## txna – Thioredoxin, Danio rerio

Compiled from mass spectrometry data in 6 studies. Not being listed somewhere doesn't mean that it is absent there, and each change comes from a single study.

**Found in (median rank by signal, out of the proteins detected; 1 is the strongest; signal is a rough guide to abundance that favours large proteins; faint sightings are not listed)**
  testis: no. 120 of 1100 (1 study)
  heart atrium: no. 220 of 830 (1 study)
  gut: no. 170 of 480 (1 study)
  heart: no. 320 of 1200 (1 study)
  PAC2 cells: no. 1100 of 6400 (1 study)

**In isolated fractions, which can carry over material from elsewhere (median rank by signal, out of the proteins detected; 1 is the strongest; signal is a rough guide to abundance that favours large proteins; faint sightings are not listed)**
  lens, nucleus: no. 130 of 1500 (1 study)
  lens, cortex: no. 140 of 1600 (1 study)